# Valine--tRNA ligase (valS) in Pseudomonas aeruginosa

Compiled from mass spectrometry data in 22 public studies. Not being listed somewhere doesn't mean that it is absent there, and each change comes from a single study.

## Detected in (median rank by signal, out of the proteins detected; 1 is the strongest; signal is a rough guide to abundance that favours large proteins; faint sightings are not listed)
cultured cells (Pseudomonas aeruginosa with Pseudomonas phage WCHPA-P1) | #97 of 3400 (1 study)
cultured cells (Pseudomonas aeruginosa with Pseudomonas phage phiKZ) | #150 of 3000 (2 studies, 130 to 160)
cultured cells | #330 of 2700 (17 studies, middle half 290 to 550)
intracellular in epithelial cells (Pseudomonas aeruginosa with Homo sapiens) | #490 of 4200 (1 study)
pellicle biofilm | #450 of 1800 (1 study)

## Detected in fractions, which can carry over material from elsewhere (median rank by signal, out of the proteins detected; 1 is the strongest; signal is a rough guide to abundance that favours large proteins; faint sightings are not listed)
cultured cells, cell surface | #78 of 930 (1 study)
cultured cells, soluble fraction | #290 of 2200 (1 study)
cultured cells, outer membrane | #150 of 490 (1 study)
cultured cells, membranes | #750 of 3600 (1 study)

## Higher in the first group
nutrient-replete growth vs 48 h nitrogen starvation — Pseudomonas aeruginosa UCBPP-PA14 cells in MOPS minimal medium — 2.9× (n=4)

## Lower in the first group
carbenicillin (4 h) vs untreated 4 h control — Pseudomonas aeruginosa clinical isolate LESB58 grown in cation-adjusted Mueller-Hinton broth — 1.5× (n=4)